Mink – LD43724p in Drosophila melanogaster [Q9VC08]

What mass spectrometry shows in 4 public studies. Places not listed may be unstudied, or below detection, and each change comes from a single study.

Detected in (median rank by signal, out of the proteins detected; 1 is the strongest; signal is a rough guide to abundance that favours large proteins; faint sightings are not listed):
S2R+ cells: #1700 of 4200 (1 study)

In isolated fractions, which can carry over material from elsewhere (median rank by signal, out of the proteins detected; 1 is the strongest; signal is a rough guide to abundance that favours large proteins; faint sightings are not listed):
Kc167 cells, nucleus: #690 of 3600 (1 study)

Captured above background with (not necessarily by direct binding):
anti-dCoREST pull-downs from nuclear extracts of Drosophila melanogaster S2 cells; anti-dCoREST pull-down vs IgG control: 6.5x (n=4)
nuclear extracts of Drosophila S2 cells; hangover-FLAG anti-FLAG IP vs untagged control anti-FLAG IP: 2.4x (n=3)
nuclear extracts of Drosophila S2 cells; hangover-GFP anti-GFP IP vs untagged control anti-GFP IP: 8.1x (n=3)